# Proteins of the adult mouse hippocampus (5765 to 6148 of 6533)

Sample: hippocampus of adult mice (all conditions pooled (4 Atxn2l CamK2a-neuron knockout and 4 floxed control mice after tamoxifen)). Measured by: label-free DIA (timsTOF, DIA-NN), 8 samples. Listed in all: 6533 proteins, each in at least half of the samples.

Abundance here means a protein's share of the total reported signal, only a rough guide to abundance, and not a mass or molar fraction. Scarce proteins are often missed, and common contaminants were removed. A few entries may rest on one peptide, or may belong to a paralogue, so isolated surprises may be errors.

| rank | gene | name | organism | share (ppm) | found in |
| --- | --- | --- | --- | --- | --- |
| 5765 | ST8SIA3 |  |  | 4.6 | 8/8 |
| 5766 | TXNL4B |  |  | 4.6 | 8/8 |
| 5767 | ASCC3 |  |  | 4.6 | 8/8 |
| 5768 | NAGK |  |  | 4.6 | 6/8 |
| 5769 | RTF2 |  |  | 4.6 | 6/8 |
| 5770 | DENND4C |  |  | 4.5 | 8/8 |
| 5771 | WDR19 |  |  | 4.5 | 8/8 |
| 5772 | MOSPD1 |  |  | 4.5 | 8/8 |
| 5773 | NALCN |  |  | 4.5 | 5/8 |
| 5774 | FGGY |  |  | 4.5 | 8/8 |
| 5775 | SORCS1 |  |  | 4.5 | 7/8 |
| 5776 | DPP4 |  |  | 4.5 | 7/8 |
| 5777 | GPATCH11 |  |  | 4.5 | 4/8 |
| 5778 | KIFC3 |  |  | 4.5 | 8/8 |
| 5779 | KDM6A |  |  | 4.5 | 6/8 |
| 5780 | DNAAF10 |  |  | 4.5 | 4/8 |
| 5781 | UTP4 |  |  | 4.5 | 8/8 |
| 5782 | VEZF1 |  |  | 4.5 | 4/8 |
| 5783 | GNL3L |  |  | 4.5 | 8/8 |
| 5784 | GALNT1 |  |  | 4.5 | 8/8 |
| 5785 | NUBP1 |  |  | 4.5 | 8/8 |
| 5786 | EMC8 |  |  | 4.5 | 7/8 |
| 5787 | DENND6A |  |  | 4.5 | 8/8 |
| 5788 | DCDC2 |  |  | 4.5 | 4/8 |
| 5789 | PPOX |  |  | 4.5 | 8/8 |
| 5790 | SMARCA1 |  |  | 4.4 | 6/8 |
| 5791 | NANOS1 |  |  | 4.4 | 8/8 |
| 5792 | MEF2C |  |  | 4.4 | 7/8 |
| 5793 | DRP2 |  |  | 4.4 | 8/8 |
| 5794 | GEMIN5 |  |  | 4.4 | 8/8 |
| 5795 | MON1A |  |  | 4.4 | 7/8 |
| 5796 | CHAC2 |  |  | 4.4 | 8/8 |
| 5797 | ACTL6A |  |  | 4.4 | 8/8 |
| 5798 | CNIH1 |  |  | 4.4 | 5/8 |
| 5799 | Tmem222 | TM222 protein | Larus smithsonianus | 4.4 | 8/8 |
| 5800 | UNC13C |  |  | 4.4 | 7/8 |
| 5801 | NGFR |  |  | 4.4 | 7/8 |
| 5802 | ENOX1 |  |  | 4.4 | 8/8 |
| 5803 | MYL3 |  |  | 4.4 | 4/8 |
| 5804 | ATF2 |  |  | 4.4 | 8/8 |
| 5805 | RASIP1 |  |  | 4.4 | 8/8 |
| 5806 | SUFU |  |  | 4.4 | 6/8 |
| 5807 | SLC23A2 |  |  | 4.4 | 8/8 |
| 5808 | DHX35 |  |  | 4.4 | 8/8 |
| 5809 | PDLIM4 |  |  | 4.4 | 6/8 |
| 5810 | TAMM41 |  |  | 4.4 | 4/8 |
| 5811 | BCAR3 |  |  | 4.4 | 4/8 |
| 5812 | CNPY4 |  |  | 4.4 | 8/8 |
| 5813 | SCGN |  |  | 4.3 | 8/8 |
| 5814 | XIAP |  |  | 4.3 | 8/8 |
| 5815 | BLOC1S2 |  |  | 4.3 | 5/8 |
| 5816 | NHLRC2 |  |  | 4.3 | 8/8 |
| 5817 | THBS4 |  |  | 4.3 | 6/8 |
| 5818 | ATG14 |  |  | 4.3 | 7/8 |
| 5819 | MFHAS1 |  |  | 4.3 | 6/8 |
| 5820 | SLC7A8 |  |  | 4.3 | 8/8 |
| 5821 | GALNT13 |  |  | 4.3 | 6/8 |
| 5822 | FGD6 |  |  | 4.3 | 8/8 |
| 5823 | IPO13 |  |  | 4.3 | 8/8 |
| 5824 | RC3H2 |  |  | 4.3 | 8/8 |
| 5825 | ARHGAP22 |  |  | 4.3 | 8/8 |
| 5826 | TUSC2 |  |  | 4.3 | 8/8 |
| 5827 | TNRC6C |  |  | 4.3 | 6/8 |
| 5828 | MAP2K3 |  |  | 4.3 | 4/8 |
| 5829 | TADA1 |  |  | 4.3 | 8/8 |
| 5830 | OTUD5 |  |  | 4.3 | 8/8 |
| 5831 | THAP11 |  |  | 4.3 | 7/8 |
| 5832 | CEP290 |  |  | 4.2 | 4/8 |
| 5833 | RFC2 |  |  | 4.2 | 8/8 |
| 5834 | STXBP4 |  |  | 4.2 | 8/8 |
| 5835 | FAM89B |  |  | 4.2 | 8/8 |
| 5836 | NPTX2 |  |  | 4.2 | 5/8 |
| 5837 | ZBTB14 |  |  | 4.2 | 6/8 |
| 5838 | COMMD5 |  |  | 4.2 | 6/8 |
| 5839 | DDX24 |  |  | 4.2 | 8/8 |
| 5840 | LRCH3 |  |  | 4.2 | 6/8 |
| 5841 | GMEB2 |  |  | 4.2 | 8/8 |
| 5842 | ANKRD27 |  |  | 4.2 | 8/8 |
| 5843 | SCUBE1 |  |  | 4.2 | 7/8 |
| 5844 | EPHB1 |  |  | 4.2 | 8/8 |
| 5845 | LURAP1 |  |  | 4.2 | 8/8 |
| 5846 | PRR36 |  |  | 4.2 | 7/8 |
| 5847 | ING1 |  |  | 4.2 | 7/8 |
| 5848 | TIMM17B |  |  | 4.2 | 8/8 |
| 5849 | STEEP1 |  |  | 4.2 | 8/8 |
| 5850 | DHX8 |  |  | 4.2 | 8/8 |
| 5851 | MTRES1 |  |  | 4.2 | 4/8 |
| 5852 | TAF8 |  |  | 4.2 | 8/8 |
| 5853 | FADS2 |  |  | 4.2 | 4/8 |
| 5854 | NBR1 |  |  | 4.1 | 5/8 |
| 5855 | R3HCC1 |  |  | 4.1 | 8/8 |
| 5856 | RBMS1 |  |  | 4.1 | 5/8 |
| 5857 | POP1 |  |  | 4.1 | 8/8 |
| 5858 | PRKCQ |  |  | 4.1 | 7/8 |
| 5859 | CDADC1 |  |  | 4.1 | 8/8 |
| 5860 | SYK |  |  | 4.1 | 8/8 |
| 5861 | NSA2 |  |  | 4.1 | 7/8 |
| 5862 | TRIM44 |  |  | 4.1 | 4/8 |
| 5863 | PLEKHM2 |  |  | 4.1 | 8/8 |
| 5864 | CDH18 |  |  | 4.1 | 6/8 |
| 5865 | DDX20 |  |  | 4.1 | 8/8 |
| 5866 | ZKSCAN1 |  |  | 4.1 | 8/8 |
| 5867 | WDR18 |  |  | 4.1 | 8/8 |
| 5868 | PNPLA2 |  |  | 4.1 | 5/8 |
| 5869 | IRAK1 |  |  | 4.1 | 7/8 |
| 5870 | TIMP3 |  |  | 4.1 | 8/8 |
| 5871 | ZNF800 |  |  | 4.1 | 5/8 |
| 5872 | HABP4 |  |  | 4.1 | 4/8 |
| 5873 | SCRN2 |  |  | 4.1 | 7/8 |
| 5874 | AXL |  |  | 4.1 | 8/8 |
| 5875 | TSR1 |  |  | 4.1 | 5/8 |
| 5876 | PIP5K1B |  |  | 4.1 | 6/8 |
| 5877 | WIZ |  |  | 4.1 | 8/8 |
| 5878 | AP4M1 |  |  | 4.1 | 7/8 |
| 5879 | GAN |  |  | 4.1 | 8/8 |
| 5880 | GLYCTK |  |  | 4.1 | 8/8 |
| 5881 | RINT1 |  |  | 4 | 8/8 |
| 5882 | TRIM37 |  |  | 4 | 8/8 |
| 5883 | ANO8 |  |  | 4 | 5/8 |
| 5884 | PEX3 |  |  | 4 | 8/8 |
| 5885 | LENG8 |  |  | 4 | 8/8 |
| 5886 | AAGAB |  |  | 4 | 8/8 |
| 5887 | SEMA5A |  |  | 4 | 7/8 |
| 5888 | RFC4 |  |  | 4 | 8/8 |
| 5889 | SCD |  |  | 4 | 8/8 |
| 5890 | BRD1 |  |  | 4 | 7/8 |
| 5891 | LPIN1 |  |  | 4 | 8/8 |
| 5892 | AATF |  |  | 4 | 8/8 |
| 5893 | KHDC4 |  |  | 4 | 8/8 |
| 5894 | RAPGEF6 |  |  | 4 | 6/8 |
| 5895 | KPNA5 |  |  | 4 | 8/8 |
| 5896 | ING3 |  |  | 4 | 7/8 |
| 5897 | PUS1 |  |  | 4 | 6/8 |
| 5898 | PUS7L |  |  | 3.9 | 8/8 |
| 5899 | MVK |  |  | 3.9 | 8/8 |
| 5900 | ZNF622 |  |  | 3.9 | 8/8 |
| 5901 | AHCTF1 |  |  | 3.9 | 8/8 |
| 5902 | RDH10 |  |  | 3.9 | 7/8 |
| 5903 | DCP2 |  |  | 3.9 | 8/8 |
| 5904 | CCDC120 | Coiled-coil domain containing 120 | Equus caballus | 3.9 | 7/8 |
| 5905 | DPF3 |  |  | 3.9 | 6/8 |
| 5906 | TUT4 |  |  | 3.9 | 6/8 |
| 5907 | SH3RF3 |  |  | 3.9 | 8/8 |
| 5908 | CLOCK |  |  | 3.9 | 7/8 |
| 5909 | XKR6 |  |  | 3.9 | 8/8 |
| 5910 | PAXIP1 |  |  | 3.9 | 8/8 |
| 5911 | CCNH |  |  | 3.9 | 8/8 |
| 5912 | SMC6 |  |  | 3.9 | 7/8 |
| 5913 | SDF2L1 |  |  | 3.9 | 8/8 |
| 5914 | DCUN1D3 |  |  | 3.9 | 8/8 |
| 5915 | SNX8 |  |  | 3.9 | 8/8 |
| 5916 | KCNH2 |  |  | 3.9 | 8/8 |
| 5917 | GLRA2 |  |  | 3.9 | 4/8 |
| 5918 | EPB41L5 |  |  | 3.9 | 7/8 |
| 5919 | ACTR8 |  |  | 3.9 | 7/8 |
| 5920 | CRTC3 |  |  | 3.9 | 8/8 |
| 5921 | FGD2 |  |  | 3.9 | 8/8 |
| 5922 | KDM3B |  |  | 3.9 | 8/8 |
| 5923 | EP300 |  |  | 3.9 | 8/8 |
| 5924 | ZCCHC8 |  |  | 3.8 | 8/8 |
| 5925 | RBM12B |  |  | 3.8 | 7/8 |
| 5926 | SVIL |  |  | 3.8 | 6/8 |
| 5927 | TERF2 |  |  | 3.8 | 8/8 |
| 5928 | MED4 |  |  | 3.8 | 8/8 |
| 5929 | ACE |  |  | 3.8 | 8/8 |
| 5930 | UQCC1 |  |  | 3.8 | 6/8 |
| 5931 | SET |  |  | 3.8 | 8/8 |
| 5932 | KDM2A |  |  | 3.8 | 8/8 |
| 5933 | HEATR6 |  |  | 3.8 | 7/8 |
| 5934 | GTF2A1 |  |  | 3.8 | 5/8 |
| 5935 | POU3F1 |  |  | 3.8 | 5/8 |
| 5936 | RNF41 |  |  | 3.8 | 8/8 |
| 5937 | CPTP |  |  | 3.8 | 4/8 |
| 5938 | FBXW5 |  |  | 3.8 | 8/8 |
| 5939 | BHLHE22 |  |  | 3.8 | 6/8 |
| 5940 | LRRC4 |  |  | 3.8 | 8/8 |
| 5941 | CDK12 |  |  | 3.8 | 8/8 |
| 5942 | MANSC1 |  |  | 3.8 | 5/8 |
| 5943 | DNTTIP1 |  |  | 3.8 | 5/8 |
| 5944 | KICS2 |  |  | 3.8 | 8/8 |
| 5945 | ARMC9 |  |  | 3.8 | 8/8 |
| 5946 | PAPOLA |  |  | 3.8 | 8/8 |
| 5947 | RCOR1 |  |  | 3.8 | 8/8 |
| 5948 | SPATA5 |  |  | 3.8 | 7/8 |
| 5949 | KANK2 |  |  | 3.8 | 8/8 |
| 5950 | NUP160 |  |  | 3.8 | 7/8 |
| 5951 | MRPL46 |  |  | 3.7 | 4/8 |
| 5952 | SMNDC1 |  |  | 3.7 | 6/8 |
| 5953 | SIRT4 |  |  | 3.7 | 8/8 |
| 5954 | GLMN |  |  | 3.7 | 4/8 |
| 5955 | HELZ |  |  | 3.7 | 8/8 |
| 5956 | DYRK2 |  |  | 3.7 | 8/8 |
| 5957 | ZDHHC8 |  |  | 3.7 | 4/8 |
| 5958 | AMOTL1 |  |  | 3.7 | 4/8 |
| 5959 | RYBP |  |  | 3.7 | 7/8 |
| 5960 | YRDC |  |  | 3.7 | 6/8 |
| 5961 | INTS2 |  |  | 3.7 | 7/8 |
| 5962 | HIRA |  |  | 3.7 | 8/8 |
| 5963 | LAMTOR4 |  |  | 3.7 | 7/8 |
| 5964 | PEG3 |  |  | 3.7 | 8/8 |
| 5965 | POGLUT1 |  |  | 3.7 | 7/8 |
| 5966 | CNNM4 |  |  | 3.7 | 7/8 |
| 5967 | POMGNT1 |  |  | 3.7 | 8/8 |
| 5968 | FAM3A |  |  | 3.7 | 8/8 |
| 5969 | CXCL12 |  |  | 3.7 | 6/8 |
| 5970 | UBR5 |  |  | 3.7 | 8/8 |
| 5971 | PPIL2 |  |  | 3.7 | 7/8 |
| 5972 | UQCR10 |  |  | 3.7 | 4/8 |
| 5973 | STK16 |  |  | 3.7 | 8/8 |
| 5974 | GDPD5 |  |  | 3.7 | 4/8 |
| 5975 | LONRF2 |  |  | 3.7 | 6/8 |
| 5976 | NOTCH2 |  |  | 3.7 | 8/8 |
| 5977 | RAB40C |  |  | 3.7 | 8/8 |
| 5978 | TMEM143 | Transmembrane protein 143 isoform X2 | Erinaceus europaeus | 3.6 | 7/8 |
| 5979 | RAPGEF3 |  |  | 3.6 | 7/8 |
| 5980 | INPP5K |  |  | 3.6 | 6/8 |
| 5981 | MED25 |  |  | 3.6 | 8/8 |
| 5982 | PRDM8 |  |  | 3.6 | 8/8 |
| 5983 | SKI |  |  | 3.6 | 8/8 |
| 5984 | ASB13 |  |  | 3.6 | 8/8 |
| 5985 | ANKH |  |  | 3.6 | 7/8 |
| 5986 | BAIAP3 |  |  | 3.6 | 5/8 |
| 5987 | POLR3E |  |  | 3.6 | 8/8 |
| 5988 | IFT20 |  |  | 3.6 | 8/8 |
| 5989 | ALDH1L2 |  |  | 3.6 | 8/8 |
| 5990 | PLEKHG1 |  |  | 3.6 | 5/8 |
| 5991 | TFDP1 |  |  | 3.6 | 8/8 |
| 5992 | CASP6 |  |  | 3.6 | 8/8 |
| 5993 | GRIN2D |  |  | 3.6 | 4/8 |
| 5994 | RBM19 |  |  | 3.6 | 8/8 |
| 5995 | KLHL36 |  |  | 3.6 | 6/8 |
| 5996 | ECE1 |  |  | 3.6 | 7/8 |
| 5997 | RWDD4 |  |  | 3.6 | 6/8 |
| 5998 | HHATL |  |  | 3.6 | 8/8 |
| 5999 | SATB2 |  |  | 3.5 | 7/8 |
| 6000 | ARL4C |  |  | 3.5 | 6/8 |
| 6001 | HM13 |  |  | 3.5 | 4/8 |
| 6002 | NEK6 |  |  | 3.5 | 8/8 |
| 6003 | AP4S1 |  |  | 3.5 | 8/8 |
| 6004 | THOC6 |  |  | 3.5 | 8/8 |
| 6005 | PRMT2 |  |  | 3.5 | 7/8 |
| 6006 | GLRA3 |  |  | 3.5 | 4/8 |
| 6007 | ZNF346 |  |  | 3.5 | 6/8 |
| 6008 | BANP |  |  | 3.5 | 5/8 |
| 6009 | NACC2 |  |  | 3.5 | 7/8 |
| 6010 | NEU1 |  |  | 3.5 | 6/8 |
| 6011 | TEAD1 |  |  | 3.5 | 8/8 |
| 6012 | PIAS4 |  |  | 3.5 | 8/8 |
| 6013 | BRD9 |  |  | 3.5 | 8/8 |
| 6014 | CSNK1G2 |  |  | 3.5 | 6/8 |
| 6015 | BABAM1 |  |  | 3.5 | 7/8 |
| 6016 | PTPRO |  |  | 3.5 | 8/8 |
| 6017 | THBS1 |  |  | 3.5 | 7/8 |
| 6018 | KCTD3 |  |  | 3.5 | 4/8 |
| 6019 | C1orf216 | Chromosome 1 open reading frame 216 | Mustela putorius | 3.5 | 6/8 |
| 6020 | BRINP3 |  |  | 3.5 | 7/8 |
| 6021 | RBPJ |  |  | 3.5 | 8/8 |
| 6022 | PRMT9 |  |  | 3.5 | 7/8 |
| 6023 | EYA3 |  |  | 3.5 | 6/8 |
| 6024 | STARD3 |  |  | 3.4 | 8/8 |
| 6025 | NAF1 |  |  | 3.4 | 8/8 |
| 6026 | DCTPP1 |  |  | 3.4 | 8/8 |
| 6027 | GLCE |  |  | 3.4 | 7/8 |
| 6028 | FBXO45 |  |  | 3.4 | 8/8 |
| 6029 | AMIGO2 |  |  | 3.4 | 4/8 |
| 6030 | RAD50 |  |  | 3.4 | 8/8 |
| 6031 | ARG2 |  |  | 3.4 | 8/8 |
| 6032 | MTO1 |  |  | 3.4 | 5/8 |
| 6033 | KRT8 |  |  | 3.4 | 5/8 |
| 6034 | ERMP1 |  |  | 3.4 | 8/8 |
| 6035 | FNIP1 |  |  | 3.4 | 8/8 |
| 6036 | PKNOX1 |  |  | 3.4 | 8/8 |
| 6037 | MAU2 |  |  | 3.4 | 7/8 |
| 6038 | PEX1 |  |  | 3.4 | 6/8 |
| 6039 | ASCC2 |  |  | 3.4 | 7/8 |
| 6040 | ZCRB1 |  |  | 3.4 | 8/8 |
| 6041 | INSYN1 |  |  | 3.4 | 7/8 |
| 6042 | CCP110 |  |  | 3.4 | 8/8 |
| 6043 | TDP1 |  |  | 3.4 | 5/8 |
| 6044 | SMARCAD1 |  |  | 3.4 | 8/8 |
| 6045 | FAM118B | Protein FAM118B | Vicugna pacos | 3.4 | 8/8 |
| 6046 | TRIM56 |  |  | 3.3 | 8/8 |
| 6047 | DOK4 |  |  | 3.3 | 8/8 |
| 6048 | KCNK2 |  |  | 3.3 | 6/8 |
| 6049 | EXOSC10 |  |  | 3.3 | 8/8 |
| 6050 | GUSB |  |  | 3.3 | 6/8 |
| 6051 | PHLPP2 |  |  | 3.3 | 5/8 |
| 6052 | WWC2 |  |  | 3.3 | 7/8 |
| 6053 | UST |  |  | 3.3 | 7/8 |
| 6054 | RNGTT |  |  | 3.3 | 7/8 |
| 6055 | MAN1A1 |  |  | 3.3 | 5/8 |
| 6056 | MED31 |  |  | 3.3 | 6/8 |
| 6057 | PCYOX1L |  |  | 3.3 | 5/8 |
| 6058 | GATAD2A |  |  | 3.3 | 8/8 |
| 6059 | DSP |  |  | 3.2 | 8/8 |
| 6060 | NAAA |  |  | 3.2 | 4/8 |
| 6061 | IFT122 |  |  | 3.2 | 8/8 |
| 6062 | ACSS3 |  |  | 3.2 | 7/8 |
| 6063 | ZNF771 |  |  | 3.2 | 6/8 |
| 6064 | AKAP6 |  |  | 3.2 | 8/8 |
| 6065 | NUDT16L1 |  |  | 3.2 | 8/8 |
| 6066 | CEP97 |  |  | 3.2 | 5/8 |
| 6067 | CABLES1 |  |  | 3.2 | 8/8 |
| 6068 | AHSA2P |  |  | 3.2 | 8/8 |
| 6069 | HIVEP2 |  |  | 3.2 | 5/8 |
| 6070 | INTS14 |  |  | 3.2 | 8/8 |
| 6071 | EPG5 |  |  | 3.2 | 8/8 |
| 6072 | PARD6B |  |  | 3.2 | 8/8 |
| 6073 | HERC3 |  |  | 3.2 | 6/8 |
| 6074 | NAV2 |  |  | 3.2 | 8/8 |
| 6075 | PRAF2 |  |  | 3.2 | 6/8 |
| 6076 | SPIRE2 |  |  | 3.2 | 7/8 |
| 6077 | FBXO11 |  |  | 3.2 | 7/8 |
| 6078 | DNAJB9 |  |  | 3.2 | 8/8 |
| 6079 | SENP7 |  |  | 3.2 | 8/8 |
| 6080 | TOGARAM1 |  |  | 3.1 | 7/8 |
| 6081 | WNT5A |  |  | 3.1 | 6/8 |
| 6082 | PARD6A |  |  | 3.1 | 8/8 |
| 6083 | PCMTD2 |  |  | 3.1 | 5/8 |
| 6084 | CRLF3 |  |  | 3.1 | 4/8 |
| 6085 | DPY19L1 |  |  | 3.1 | 5/8 |
| 6086 | PPP4R3A |  |  | 3.1 | 6/8 |
| 6087 | PNO1 |  |  | 3.1 | 8/8 |
| 6088 | UCK2 |  |  | 3.1 | 8/8 |
| 6089 | IGFBP7 |  |  | 3.1 | 5/8 |
| 6090 | MME |  |  | 3.1 | 8/8 |
| 6091 | DAPK3 |  |  | 3.1 | 4/8 |
| 6092 | ANKRD45 |  |  | 3.1 | 7/8 |
| 6093 | SETD1A |  |  | 3.1 | 8/8 |
| 6094 | FRA10AC1 |  |  | 3.1 | 5/8 |
| 6095 | LARGE1 |  |  | 3.1 | 7/8 |
| 6096 | ATP6V0A2 |  |  | 3.1 | 7/8 |
| 6097 | ABCC1 |  |  | 3.1 | 8/8 |
| 6098 | FCF1 |  |  | 3.1 | 6/8 |
| 6099 | RBM7 |  |  | 3.1 | 8/8 |
| 6100 | INPP5D |  |  | 3.1 | 6/8 |
| 6101 | PHF3 |  |  | 3.1 | 4/8 |
| 6102 | SAP130 |  |  | 3.1 | 4/8 |
| 6103 | DUS2 |  |  | 3.1 | 7/8 |
| 6104 | TMEM230 | Transmembrane protein 230 | Trichinella britovi | 3.1 | 6/8 |
| 6105 | TTC39B |  |  | 3.1 | 7/8 |
| 6106 | PLOD1 |  |  | 3.1 | 7/8 |
| 6107 | LSM5 |  |  | 3.1 | 5/8 |
| 6108 | PRDM10 |  |  | 3.1 | 7/8 |
| 6109 | EED |  |  | 3.1 | 8/8 |
| 6110 | CAND2 |  |  | 3.1 | 4/8 |
| 6111 | PHKG2 |  |  | 3.1 | 8/8 |
| 6112 | COA8 |  |  | 3.1 | 5/8 |
| 6113 | DAZAP2 |  |  | 3 | 7/8 |
| 6114 | MAP3K9 |  |  | 3 | 6/8 |
| 6115 | GARRE1 |  |  | 3 | 8/8 |
| 6116 | VWC2 |  |  | 3 | 6/8 |
| 6117 | ANKDD1A |  |  | 3 | 5/8 |
| 6118 | CHDH |  |  | 3 | 6/8 |
| 6119 | MGP |  |  | 3 | 5/8 |
| 6120 | PDF |  |  | 3 | 8/8 |
| 6121 | SYNM |  |  | 3 | 4/8 |
| 6122 | GAL3ST3 |  |  | 3 | 6/8 |
| 6123 | CLUAP1 |  |  | 3 | 8/8 |
| 6124 | FHOD1 |  |  | 3 | 8/8 |
| 6125 | IMP3 |  |  | 3 | 6/8 |
| 6126 | FLRT1 |  |  | 3 | 8/8 |
| 6127 | PPP4R1 |  |  | 3 | 8/8 |
| 6128 | KIRREL1 |  |  | 3 | 5/8 |
| 6129 | RTL6 |  |  | 3 | 8/8 |
| 6130 | NOL10 |  |  | 3 | 8/8 |
| 6131 | TPP1 |  |  | 3 | 6/8 |
| 6132 | ANO4 |  |  | 3 | 8/8 |
| 6133 | MSL3 |  |  | 3 | 7/8 |
| 6134 | DTNBP1 |  |  | 3 | 6/8 |
| 6135 | TMEM151A | Transmembrane protein 151A | Capra hircus | 2.9 | 5/8 |
| 6136 | CCS |  |  | 2.9 | 5/8 |
| 6137 | CTDSPL2 |  |  | 2.9 | 5/8 |
| 6138 | DENND4A |  |  | 2.9 | 8/8 |
| 6139 | FMNL3 |  |  | 2.9 | 7/8 |
| 6140 | HS6ST1 |  |  | 2.9 | 8/8 |
| 6141 | RND3 |  |  | 2.9 | 5/8 |
| 6142 | MYL4 |  |  | 2.9 | 7/8 |
| 6143 | TLK1 |  |  | 2.9 | 7/8 |
| 6144 | FAT4 |  |  | 2.9 | 7/8 |
| 6145 | PGAM2 |  |  | 2.9 | 7/8 |
| 6146 | PLD1 |  |  | 2.9 | 8/8 |
| 6147 | TAB3 |  |  | 2.9 | 6/8 |
| 6148 | GLA |  |  | 2.9 | 4/8 |